== SGPL1, Sphingosine-1-phosphate lyase 1, Bos taurus ==

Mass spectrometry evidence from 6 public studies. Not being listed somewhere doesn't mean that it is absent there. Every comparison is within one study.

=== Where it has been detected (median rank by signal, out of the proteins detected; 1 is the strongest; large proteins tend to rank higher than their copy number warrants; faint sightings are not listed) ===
- granulosa cells — rank 1100 of 4100 (1 study)
- 4-6 cell embryo — rank 860 of 1600 (1 study)
- myoblasts — rank 2000 of 4800 (1 study)
- blastocyst — rank 1400 of 2200 (2 studies, 1200 to 1500)
- anterior pituitary — rank 2500 of 3800 (1 study)
- kidney — rank 3400 of 5200 (1 study)

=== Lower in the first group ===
- conventional differentiation medium vs undifferentiated myoblasts in myoblast medium, in primary bovine myoblast lines derived from skeletal muscle and expanded in culture: 1.4x (n=2)